Oryza sativa Os04g0614650, Os04g0614650 protein [A0A0P0WEZ7]

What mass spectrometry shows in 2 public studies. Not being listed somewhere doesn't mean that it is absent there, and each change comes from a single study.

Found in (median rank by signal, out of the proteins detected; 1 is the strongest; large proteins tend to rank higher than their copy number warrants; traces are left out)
* shoot (Oryza sativa with Rhizoctonia solani); rank 740 of 4300 (1 study)
* shoot; rank 780 of 4300 (1 study)
* seedling; rank 860 of 4200 (1 study)

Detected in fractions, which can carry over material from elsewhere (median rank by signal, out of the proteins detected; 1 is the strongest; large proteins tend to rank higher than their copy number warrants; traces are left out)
* shoot, extracellular vesicles; rank 620 of 3900 (1 study)